Fatty acid composition of liver from AHR-knockout male mice on a C57BL/6J background

The aryl hydrocarbon receptor (AHR) is a ligand-activated transcription factor that senses dioxin-like compounds and influences hepatic lipid metabolism. Livers from untreated male AHR-null mice, which ate plain dough pills as controls, were extracted with methanol–chloroform. Total fatty acids were measured as methyl esters by gas chromatography–mass spectrometry.

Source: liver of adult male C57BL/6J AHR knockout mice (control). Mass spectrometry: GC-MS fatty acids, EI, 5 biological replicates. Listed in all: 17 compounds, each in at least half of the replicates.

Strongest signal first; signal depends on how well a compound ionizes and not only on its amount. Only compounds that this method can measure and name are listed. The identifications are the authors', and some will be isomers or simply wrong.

FA 16:0; FA 18:0; FA 18:2; FA 20:4; FA 22:6; FA 18:1; FA 20:3; FA 20:5; FA 16:1; FA 22:0; FA 22:1.
FA 24:1; FA 24:0; FA 20:1; FA 20:2; FA 20:0; FA 18:3.

Palmitic, stearic, linoleic, arachidonic, docosahexaenoic and oleic acids make up the bulk of the signal. Long- and very-long-chain monounsaturated and saturated species (20:0, 20:1, 24:0, 24:1) and alpha-linolenic acid are minor.